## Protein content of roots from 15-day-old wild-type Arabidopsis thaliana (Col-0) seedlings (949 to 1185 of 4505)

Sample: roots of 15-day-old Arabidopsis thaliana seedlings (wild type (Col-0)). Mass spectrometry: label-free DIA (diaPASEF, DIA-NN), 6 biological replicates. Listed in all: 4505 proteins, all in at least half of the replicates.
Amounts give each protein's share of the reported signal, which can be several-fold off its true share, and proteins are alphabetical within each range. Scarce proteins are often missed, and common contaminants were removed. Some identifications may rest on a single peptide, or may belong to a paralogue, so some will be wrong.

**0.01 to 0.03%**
gene	protein
ABCB4	ABC transporter B family member 4
ABCB6	ABC transporter B family member 6
ACLA-1	ATP-citrate synthase alpha chain protein 1
ACS	Acetyl-coenzyme A synthetase, chloroplastic/glyoxysomal
ACX1	Peroxisomal acyl-coenzyme A oxidase 1
ACX4	Acyl-coenzyme A oxidase 4, peroxisomal
ADF5	Actin-depolymerizing factor 5
AIG2LB	AIG2-like protein B
ALDH3H1	Aldehyde dehydrogenase family 3 member H1
ALDH5F1	Succinate-semialdehyde dehydrogenase, mitochondrial
ALDH6B2	Methylmalonate-semialdehyde dehydrogenase [acylating], mitochondrial
ALIS1	ALA-interacting subunit 1
APT3	Adenine phosphoribosyltransferase 3
At1g04430	Probable methyltransferase PMT8
At1g05150	Uncharacterized TPR repeat-containing protein At1g05150
At1g09620	Leucine--tRNA ligase, cytoplasmic
At1g16350	Inosine-5'-monophosphate dehydrogenase 2
At1g43910	AAA-ATPase At1g43910
At1g51890	Probable LRR receptor-like protein kinase At1g51890
At1g52360	Coatomer subunit beta'-2
At1g54220	Dihydrolipoyllysine-residue acetyltransferase component 3 of pyruvate dehydrogenase complex, mitochondrial
At1g60420	Probable nucleoredoxin 1
At1g66430	Probable fructokinase-6, chloroplastic
At1g79010	NADH dehydrogenase [ubiquinone] iron-sulfur protein 8-A, mitochondrial
At2g40290	Eukaryotic translation initiation factor 2 subunit alpha homolog
At2g46140	Desiccation-related protein At2g46140
At3g02880	Probable inactive receptor kinase At3g02880
At3g03920	Putative H/ACA ribonucleoprotein complex subunit 1-like protein 1
At3g11710	Lysine--tRNA ligase, cytoplasmic
At3g12800	Peroxisomal 2,4-dienoyl-CoA reductase [(3E)-enoyl-CoA-producing]
At3g15020	Malate dehydrogenase 2, mitochondrial
At3g22845	Transmembrane emp24 domain-containing protein p24beta3
At3g49470	Nascent polypeptide-associated complex subunit alpha-like protein 2
At3g61260	Uncharacterized protein At3g61260
At4g02290	Endoglucanase 17
At4g08520	Coatomer subunit zeta-3
At4g10320	Isoleucine--tRNA ligase, cytoplasmic
At4g13780	Methionine--tRNA ligase, cytoplasmic
At4g15610	CASP-like protein 1D1
At4g27130/At1g54290	Protein translation factor SUI1 homolog 1
At4g28440	Uncharacterized protein At4g28440
At5g22880	Histone H2B.10
At5g43745	Putative ion channel POLLUX-like 2
At5g48480	Uncharacterized protein At5g48480
ATHB-53	Homeobox-leucine zipper protein ATHB-53
ATS3A	Embryo-specific protein ATS3A
BARD1	BRCA1-associated RING domain protein 1
BAS1	2-Cys peroxiredoxin BAS1, chloroplastic
BHLH154	Transcription factor bHLH154
BPA1	Binding partner of ACD11 1
BRR2B	DExH-box ATP-dependent RNA helicase DExH13
BXL7	Probable beta-D-xylosidase 7
CAC3	Acetyl-coenzyme A carboxylase carboxyl transferase subunit alpha, chloroplastic
CAD5	Cinnamyl alcohol dehydrogenase 5
CALS1/CALS2	Callose synthase 1
CARB	Carbamoyl phosphate synthase arginine-specific large chain, chloroplastic
CASP1	Casparian strip membrane protein 1
CBF5	H/ACA ribonucleoprotein complex subunit 4
CESA4	Cellulose synthase A catalytic subunit 4 [UDP-forming]
CHC2	Clathrin heavy chain 2
CHI-B	Basic endochitinase B
CHI3	Probable chalcone--flavanone isomerase 3
CLC-A	Chloride channel protein CLC-a
CLPC2	Chaperone protein ClpC2, chloroplastic
CLPP2	ATP-dependent Clp protease proteolytic subunit 2, mitochondrial
COPT5	Copper transporter 5
COX5B-1	Cytochrome c oxidase subunit 5b-1, mitochondrial
COX5B-2	Cytochrome c oxidase subunit 5b-2, mitochondrial
CPK23	Calcium-dependent protein kinase 23
CSD1	Superoxide dismutase [Cu-Zn] 1
CSLD4	Cellulose synthase-like protein D4
CYCLASE1	Cyclase-like protein 1
CYP20-3	Peptidyl-prolyl cis-trans isomerase CYP20-3, chloroplastic
CYP705A5	Cytochrome P450 705A5
CYP708A2	Cytochrome P450 708A2
CYP98A3	Cytochrome P450 98A3
CYT1	Mannose-1-phosphate guanylyltransferase 1
DDI1	Protein DNA-DAMAGE INDUCIBLE 1
DHAD	Dihydroxy-acid dehydratase, chloroplastic
DHS2	Phospho-2-dehydro-3-deoxyheptonate aldolase 2, chloroplastic
DIR13	Dirigent protein 13
DIR14	Dirigent protein 14
DJ1E	DJ-1 protein homolog E
DRP1A	Phragmoplastin DRP1A
DRP2B	Dynamin-2B
ECR	Very-long-chain enoyl-CoA reductase
EIF(ISO)4G1	Eukaryotic translation initiation factor isoform 4G-1
EIF2B	Eukaryotic translation initiation factor 2 subunit beta
EMB1027	Arginine--tRNA ligase, chloroplastic/mitochondrial
EMB1796	Pentatricopeptide repeat-containing protein At3g49240, mitochondrial
ENODL17	Early nodulin-like protein 17
ERF1-1	Eukaryotic peptide chain release factor subunit 1-1
EXO	Protein EXORDIUM
EXO70B1	Exocyst complex component EXO70B1
EXPA9	Expansin-A9
EXPB3	Expansin-B3
F3H	Naringenin,2-oxoglutarate 3-dioxygenase
FAB2	Stearoyl-[acyl-carrier-protein] 9-desaturase 7, chloroplastic
FACT	Fatty alcohol:caffeoyl-CoA acyltransferase
FDC2	Ferredoxin C 2, chloroplastic
FIGL1	ATPase family AAA domain-containing protein FIGL1
FKBP15-1	Peptidyl-prolyl cis-trans isomerase FKBP15-1
FLS5	Probable flavonol synthase 5
FMT	Clustered mitochondria protein
GAMMACA3	Gamma carbonic anhydrase 3, mitochondrial
GDCST	Aminomethyltransferase, mitochondrial
GER2	Putative GDP-L-fucose synthase 2
GLDP1	Glycine dehydrogenase (decarboxylating) 1, mitochondrial
GLDP2	Glycine dehydrogenase (decarboxylating) 2, mitochondrial
GLO5	Glycolate oxidase 3
GLOX1	Aldehyde oxidase GLOX1
GLPK	Glycerol kinase
GLT1	Glutamate synthase 1 [NADH], chloroplastic
GPX1	Phospholipid hydroperoxide glutathione peroxidase 1, chloroplastic
GRXS15	Monothiol glutaredoxin-S15, mitochondrial
GSTF7	Glutathione S-transferase F7
GTE11	Transcription factor GTE11
HACL	2-hydroxyacyl-CoA lyase
HINT1	Adenylylsulfatase HINT1
HISN1B	ATP phosphoribosyltransferase 2, chloroplastic
HS1	Stress-response A/B barrel domain-containing protein HS1
HSBP	Heat shock factor-binding protein
HSP21.7	21.7 kDa class VI heat shock protein
HSP70-10	Heat shock 70 kDa protein 10, mitochondrial
HSP70-2	Heat shock 70 kDa protein 2
HUA2	ENHANCER OF AG-4 protein 2
IBI1	Aspartate--tRNA ligase 2, cytoplasmic
IDH2	Isocitrate dehydrogenase [NAD] regulatory subunit 2, mitochondrial
IPP1	Isopentenyl-diphosphate Delta-isomerase I, chloroplastic
KAB1	Probable voltage-gated potassium channel subunit beta
KINUB	Kinesin-like protein KIN-UB
KPNB1	Importin subunit beta-1
KTI1	Kunitz trypsin inhibitor 1
LTA3	Dihydrolipoyllysine-residue acetyltransferase component 1 of pyruvate dehydrogenase complex, mitochondrial
MAM3	Methylthioalkylmalate synthase 3, chloroplastic
MCM5	DNA replication licensing factor MCM5
MDH2	Malate dehydrogenase 2, cytoplasmic
MFP2	Peroxisomal fatty acid beta-oxidation multifunctional protein MFP2
MLO2	MLO-like protein 2
MPA1	Puromycin-sensitive aminopeptidase
MSBP1	Membrane steroid-binding protein 1
MSBP2	Membrane steroid-binding protein 2
MSSP1	Monosaccharide-sensing protein 1
NAA15	N-terminal acetyltransferase A complex auxiliary subunit NAA15
NAD-ME2	NAD-dependent malic enzyme 2, mitochondrial
NCL	Sodium/calcium exchanger NCL
ND4	NADH-ubiquinone oxidoreductase chain 4
NDB2	External alternative NAD(P)H-ubiquinone oxidoreductase B2, mitochondrial
NIT2	Nitrilase 2
NOP5-2	Probable nucleolar protein 5-2
NSN1	Guanine nucleotide-binding protein-like NSN1
NUP133	Nuclear pore complex protein NUP133
OOP	Organellar oligopeptidase A, chloroplastic/mitochondrial
OST3B	Probable dolichyl-diphosphooligosaccharide--protein glycosyltransferase subunit 3B
OTC	Ornithine transcarbamylase, chloroplastic
P5CSA	Delta-1-pyrroline-5-carboxylate synthase A
PAB2	Polyadenylate-binding protein 2
PBD1	Proteasome subunit beta type-2-A
PBL2	Probable serine/threonine-protein kinase PBL2
PCNA	Proliferating cellular nuclear antigen 1
PER12	Peroxidase 12
PER8	Peroxidase 8
PEX11E	Peroxisomal membrane protein 11E
PFK7	ATP-dependent 6-phosphofructokinase 7
PGIC	Glucose-6-phosphate isomerase, cytosolic
PGL3	6-phosphogluconolactonase 3, chloroplastic
PHOS32	Universal stress protein PHOS32
PHT1-1	Inorganic phosphate transporter 1-1
PP2AA2	Serine/threonine-protein phosphatase 2A 65 kDa regulatory subunit A beta isoform
PPR336	Small ribosomal subunit protein mS86 (rPPR1)
PRR2	Pinoresinol reductase 2
PTP1	Protein-tyrosine-phosphatase PTP1
PYR4	Dihydroorotase, mitochondrial
PYRE-F	Uridine 5'-monophosphate synthase
QCR9	Cytochrome b-c1 complex subunit 9, mitochondrial
RABA1B	Ras-related protein RABA1b
RABA2C	Ras-related protein RABA2c
RABB1C	Ras-related protein RABB1c
RABD2C	Ras-related protein RABD2c
RABF1	Ras-related protein RABF1
RABG3C	Ras-related protein RABG3c
RACK1C	Small ribosomal subunit protein RACK1x
RANBP1C	Ran-binding protein 1 homolog c
RBG5	Glycine-rich RNA-binding protein 5, mitochondrial
RBP45A	Polyadenylate-binding protein RBP45A
RBP45C	Polyadenylate-binding protein RBP45C
RBP47A	Polyadenylate-binding protein RBP47A
RD19C	Probable cysteine protease RD19C
RF45/RDL5	Probable disease resistance protein RF45
RH5	DEAD-box ATP-dependent RNA helicase 5
RPL13AD	Large ribosomal subunit protein uL13w
RPL18B	Large ribosomal subunit protein eL18y
RPL35B	Large ribosomal subunit protein uL29y
RPL9D	Large ribosomal subunit protein uL6x
RPN9A	26S proteasome non-ATPase regulatory subunit 13 homolog A
RPS26A	Small ribosomal subunit protein eS26y
RZ1A	Glycine-rich RNA-binding protein RZ1A
SAL1	3'(2'),5'-bisphosphate nucleotidase 1
SAP130A/SAP130B	Spliceosome-associated protein 130 A
SDH	Sorbitol dehydrogenase
SDR1	(+)-neomenthol dehydrogenase
SEC5A	Exocyst complex component SEC5A
SHM1	Serine hydroxymethyltransferase 1, mitochondrial
SMD3B	Small nuclear ribonucleoprotein SmD3b
SNX2B	Sorting nexin 2B
STR1	Thiosulfate/3-mercaptopyruvate sulfurtransferase 1, mitochondrial
SYNC1	Asparagine--tRNA ligase, cytoplasmic 1
TET8	Tetraspanin-8
THAS1	Thalianol synthase 1
THFS	Formate--tetrahydrofolate ligase
THRRS	Threonine--tRNA ligase, mitochondrial 1
TIF3C1	Eukaryotic translation initiation factor 3 subunit C
TIF3H1	Eukaryotic translation initiation factor 3 subunit H
TMK3	Receptor-like kinase TMK3
TMN1	Transmembrane 9 superfamily member 1
TMN11	Transmembrane 9 superfamily member 11
TMN2	Transmembrane 9 superfamily member 2
TOM20-2	Mitochondrial import receptor subunit TOM20-2
TPR2	Topless-related protein 2
TRN1	Transportin-1
TSA1	Tryptophan synthase alpha chain, chloroplastic
TWN2	Valine--tRNA ligase, mitochondrial 1
UBP13	Ubiquitin C-terminal hydrolase 13
UCRQ-2/UCRQ-1	Cytochrome b-c1 complex subunit 8-2, mitochondrial
UGD4	UDP-glucose 6-dehydrogenase 4
UGT85A2	UDP-glycosyltransferase 85A2
UGT89C1	Flavonol 7-O-rhamnosyltransferase
VHA-d1	V-type proton ATPase subunit d1
VHA-G2	V-type proton ATPase subunit G2
VLN2	Villin-2
VPS2.1	Vacuolar protein sorting-associated protein 2 homolog 1
VSR3/VSR4	Vacuolar-sorting receptor 3
WEB1	Protein WEAK CHLOROPLAST MOVEMENT UNDER BLUE LIGHT 1
WHY2	Single-stranded DNA-binding protein WHY2, mitochondrial
WIN1	Acetylornithine aminotransferase, chloroplastic/mitochondrial
XI-B	Myosin-8
XTH20	Xyloglucan endotransglucosylase/hydrolase protein 20